# EED co-immunoprecipitation from wild-type versus Eed-knockout mouse trophoblast stem cells

EED is a core subunit of Polycomb Repressive Complex 2 (PRC2), which deposits the repressive H3K27 methylation mark on developmental gene promoters. Mouse trophoblast stem cells, which model the extra-embryonic lineage of the placenta, have unusual intermediate DNA methylation shaped partly by Polycomb activity. Here EED was immunoprecipitated from whole-cell lysates of wild-type cells. The same antibody used on Eed-knockout cells serves as the background control, so proteins enriched in wild type are candidate EED partners.

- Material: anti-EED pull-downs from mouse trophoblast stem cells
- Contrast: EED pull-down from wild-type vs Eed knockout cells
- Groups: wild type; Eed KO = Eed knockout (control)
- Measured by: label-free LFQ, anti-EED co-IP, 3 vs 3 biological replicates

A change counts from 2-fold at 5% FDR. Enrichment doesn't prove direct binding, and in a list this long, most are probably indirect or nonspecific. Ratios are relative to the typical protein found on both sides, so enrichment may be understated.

Of 1164 proteins compared, 148 were enriched.

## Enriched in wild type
Gene name	Description	Fold change	Same direction in
Rrs1	Ribosome biogenesis regulatory protein homolog	62x	3/3
Rbbp4	Histone-binding protein RBBP4	54x	3/3
Rbbp7	Histone-binding protein RBBP7	21x	3/3
Ctbp2	C-terminal-binding protein 2	14x	3/3
Pes1	Pescadillo homolog	11x	3/3
Nup98	Nuclear pore complex protein Nup98-Nup96	11x	3/3
Nsun2	RNA cytosine C(5)-methyltransferase NSUN2	9.7x	3/3
Nvl	Nuclear valosin-containing protein-like	9x	3/3
Bms1	BMS1 homolog, ribosome assembly protein (Yeast)	7x	3/3
Ddx27	Probable ATP-dependent RNA helicase DDX27	6.5x	3/3
Bop1	Ribosome biogenesis protein BOP1	6.4x	3/3
Lmnb1	Lamin-B1	6.1x	3/3
Nip7	60S ribosome subunit biogenesis protein NIP7 homolog	5.8x	3/3
Eif6	Eukaryotic translation initiation factor 6	5.6x	3/3
Nifk	MKI67 FHA domain-interacting nucleolar phosphoprotein	5.5x	3/3
Rbm28	RNA-binding protein 28	5.5x	3/3
Gtpbp4	GTP-binding protein 4	5.3x	3/3
Morc4	MORC family CW-type zinc finger protein 4	5.3x	3/3
Dnttip2	Deoxynucleotidyltransferase terminal-interacting protein 2	5.1x	3/3
Prp4k	Serine/threonine-protein kinase PRP4 homolog	4.9x	3/3
Dcaf13	DDB1- and CUL4-associated factor 13	4.8x	3/3
Isg20l2	Interferon-stimulated 20 kDa exonuclease-like 2	4.8x	3/3
Exosc10	Exosome complex component 10	4.7x	3/3
Rhox6	Homeobox protein PSX	4.5x	3/3
Glyr1	Cytokine-like nuclear factor N-PAC	4.3x	3/3
H3-3a/H3c2/H3c1/…	Histone H3.3	4.2x	3/3
Ddx56	Probable ATP-dependent RNA helicase DDX56	4.2x	3/3
Son	Protein SON	4.2x	3/3
Wdr46	WD repeat-containing protein 46	4.2x	3/3
Snrnp200	U5 small nuclear ribonucleoprotein 200 kDa helicase	3.9x	3/3
Pdcd11	Protein RRP5 homolog	3.8x	3/3
Smu1	WD40 repeat-containing protein SMU1	3.8x	3/3
Ftsj3	pre-rRNA 2'-O-ribose RNA methyltransferase FTSJ3	3.7x	3/3
H2az2/H2az1	Histone H2A.V	3.6x	3/3
Rexo4	RNA exonuclease 4	3.6x	3/3
Raly	RNA-binding protein Raly	3.5x	3/3
Hist1h2bp/H2bc4/H2bc18/…	Histone H2B type 1-P	3.5x	3/3
Nop2	Nucleolar protein 1	3.5x	3/3
Hnrnpc	Heterogeneous nuclear ribonucleoproteins C1/C2	3.5x	3/3
Aatf	Protein AATF	3.4x	3/3
Mbnl2	Muscleblind-like protein 2	3.3x	3/3
Akap2		3.2x	3/3
Ebna1bp2	Probable rRNA-processing protein EBP2	3.2x	3/3
Scaf11	SR-related CTD-associated factor 11	3.2x	3/3
Polr1e	DNA-directed RNA polymerase I subunit RPA49	3.2x	3/3
Prpf6	Pre-mRNA-processing factor 6	3.1x	3/3
Fyttd1	UAP56-interacting factor	3.1x	3/3
Kri1	Protein KRI1 homolog	3.1x	3/3
Utp14a	U3 small nucleolar RNA-associated protein 14 homolog A	3.1x	3/3
Ddx46	Probable ATP-dependent RNA helicase DDX46	3.1x	3/3
H2ac6/H2ac11/Hist1h2af/…	Histone H2A type 1-C	3.1x	3/3
Efhd2	EF-hand domain-containing protein D2	3.1x	3/3
Rsl1d1	Ribosomal L1 domain-containing protein 1	3x	3/3
Metap1	Methionine aminopeptidase 1	3x	3/3
Sap18	Histone deacetylase complex subunit SAP18	3x	3/3
Nol7	U3 small nucleolar RNA-associated protein NOL7	3x	3/3
Sf3a3	Splicing factor 3A subunit 3	3x	3/3
Nop14	Nucleolar protein 14	2.9x	3/3
Brix1	Ribosome biogenesis protein BRX1 homolog	2.9x	3/3
Mphosph10	U3 small nucleolar ribonucleoprotein protein MPP10	2.8x	3/3
Bud31	Protein BUD31 homolog	2.8x	3/3
Slx9	Ribosome biogenesis protein SLX9 homolog	2.8x	3/3
Rrp8	Ribosomal RNA-processing protein 8	2.8x	3/3
Sptbn1	Spectrin beta chain, non-erythrocytic 1	2.8x	3/3
Magoh/Magohb	Protein mago nashi homolog	2.8x	3/3
H4c1	Histone H4	2.7x	3/3
Rrp7a	Ribosomal RNA-processing protein 7 homolog A	2.7x	3/3
Ahctf1	Protein ELYS	2.7x	3/3
Rrp15	RRP15-like protein	2.6x	3/3
Acin1	Apoptotic chromatin condensation inducer in the nucleus	2.6x	3/3
Nop58	Nucleolar protein 58	2.6x	3/3
Mybbp1a	Myb-binding protein 1A	2.5x	3/3
Eomes	Eomesodermin homolog	2.5x	3/3
Arhgap10	Rho GTPase-activating protein 10	2.5x	3/3
Incenp	Inner centromere protein	2.4x	3/3
Exosc5	Exosome complex component RRP46	2.4x	3/3
Ik	Protein Red	2.3x	3/3
Rrp12	RRP12-like protein	2.3x	3/3
Fbl	rRNA 2'-O-methyltransferase fibrillarin	2.3x	3/3
Rbm15	RNA-binding protein 15	2.3x	3/3
Dhx9	ATP-dependent RNA helicase A	2.3x	3/3
Hnrnpul2	Heterogeneous nuclear ribonucleoprotein U-like protein 2	2.3x	3/3
Exosc6	Exosome complex component MTR3	2.3x	3/3
Rpl12	Large ribosomal subunit protein uL11	2.3x	3/3
Actr1a	Alpha-centractin	2.2x	3/3
Lima1	LIM domain and actin-binding protein 1	2.2x	3/3
Bysl	Bystin	2.2x	3/3
Ngdn	Neuroguidin	2.2x	3/3
Chtop	Chromatin target of PRMT1 protein	2.2x	3/3
Znf326	DBIRD complex subunit ZNF326	2.2x	3/3
Snrpa1	U2 small nuclear ribonucleoprotein A'	2.2x	3/3
Syf2	Pre-mRNA-splicing factor SYF2	2.2x	3/3
Hist2h2aa1/H2ac20	Histone H2A type 2-A	2.2x	3/3
Prpf31	U4/U6 small nuclear ribonucleoprotein Prp31	2.2x	3/3
H1-3	Histone H1.3	2.1x	3/3
Prpf3	U4/U6 small nuclear ribonucleoprotein Prp3	2.1x	3/3
Aimp1	Aminoacyl tRNA synthase complex-interacting multifunctional protein 1	2.1x	3/3
Ctnnd1	Catenin delta-1	2.1x	3/3
Ampd2	AMP deaminase 2	2.1x	3/3
Sf3a1	Splicing factor 3A subunit 1	2.1x	3/3
Sltm	SAFB-like transcription modulator	2.1x	3/3
Pop1	Processing of precursor 1, ribonuclease P/MRP family, (S. cerevisiae)	2.1x	3/3
Ddx51	ATP-dependent RNA helicase DDX51	2x	3/3
Rbbp6	E3 ubiquitin-protein ligase RBBP6	2x	3/3
Snu13	NHP2-like protein 1	2x	3/3
Numa1	Nuclear mitotic apparatus protein 1	2x	3/3
Sf3b2	Splicing factor 3B subunit 2	2x	3/3
Prpf19	Pre-mRNA-processing factor 19	2x	3/3
Pphln1	Periphilin-1	2x	3/3
Ddx39b/Ddx39a	Spliceosome RNA helicase Ddx39b	2x	3/3

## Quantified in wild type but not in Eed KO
Gene	Protein	Replicates detected
Suz12	Polycomb protein Suz12	3/3
Ezh2	Histone-lysine N-methyltransferase EZH2	3/3
Jarid2	Protein Jumonji	3/3
Eed	Polycomb protein EED	3/3
Aebp2	Zinc finger protein AEBP2	3/3
Mtf2	Metal-response element-binding transcription factor 2	3/3
Lcor	Ligand dependent nuclear receptor corepressor	3/3
Imp4	U3 small nucleolar ribonucleoprotein protein IMP4	3/3
Crip1	Cysteine-rich protein 1	3/3
Phf19	PHD finger protein 19	3/3
Plekha6	Pleckstrin homology domain-containing family A member 6	3/3
Snrnp40	U5 small nuclear ribonucleoprotein 40 kDa protein	3/3
Wdr36	WD repeat domain 36	3/3
Wdr75	WD repeat-containing protein 75	3/3
Tfpi	Tissue factor pathway inhibitor	3/3
Rpf2	Ribosome production factor 2 homolog	3/3
Ddx54	ATP-dependent RNA helicase DDX54	3/3
Rcc1	Regulator of chromosome condensation	3/3
Utp3	Something about silencing protein 10	3/3
Srp14	Signal recognition particle 14 kDa protein	3/3
Pum3	Pumilio homolog 3	3/3
Rsl24d1	Probable ribosome biogenesis protein RLP24	3/3
Atrx	Transcriptional regulator ATRX	3/3
Noc2l	Nucleolar complex protein 2 homolog	3/3
Ppp1cc	Serine/threonine-protein phosphatase PP1-gamma catalytic subunit	3/3
Nol11	Nucleolar protein 11	3/3
Cebpz	CCAAT/enhancer-binding protein zeta	3/3
Ddx24	ATP-dependent RNA helicase DDX24	3/3
Kif3a	Kinesin-like protein KIF3A	3/3
Wdr74	WD repeat-containing protein 74	3/3
Ezh1	Histone-lysine N-methyltransferase EZH1	3/3
Dnmt3b	DNA (cytosine-5)-methyltransferase 3B	3/3
Bclaf3	BCLAF1 and THRAP3 family member 3	3/3
Mak16	Protein MAK16 homolog	3/3
Krr1	KRR1 small subunit processome component homolog	3/3
Exosc7	Exosome complex exonuclease RRP42	3/3
Wdr43	WD repeat-containing protein 43	3/3
Ppih	Peptidyl-prolyl cis-trans isomerase H	3/3

The core PRC2 subunits SUZ12, EZH2, EED, RBBP4 and RBBP7 are found with the bait, together with accessory proteins of both PRC2 subtypes: JARID2 and AEBP2 (PRC2.2), and MTF2 and PHF19 (PRC2.1). Many nucleolar ribosome-biogenesis factors (RRS1, PES1, BOP1, BMS1, NIP7) are also enriched; these may be indirect or nonspecific nucleolar co-purification rather than direct PRC2 partners. The knockout is a single clone, and the three replicates per condition are repeat pull-downs from one cell line each, so some differences unrelated to the PRC2 subunits could reflect clone-to-clone variation.